# Cer 18:1;O2/17:0;O

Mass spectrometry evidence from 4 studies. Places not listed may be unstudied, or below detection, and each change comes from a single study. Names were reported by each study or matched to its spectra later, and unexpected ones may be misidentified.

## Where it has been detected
ear skin (Mus musculus); 2 studies
bone (Homo sapiens); 1 study
intestinal lumen (Homo sapiens); 1 study
stool (Homo sapiens); 1 study

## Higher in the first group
ear skin of mice at 8 weeks of age; Spade vs wild type at 8 weeks: 1.6× (n=4)
ear skin of mice at 10 weeks of age; Spade vs wild type at 10 weeks: 1.6× (n=3)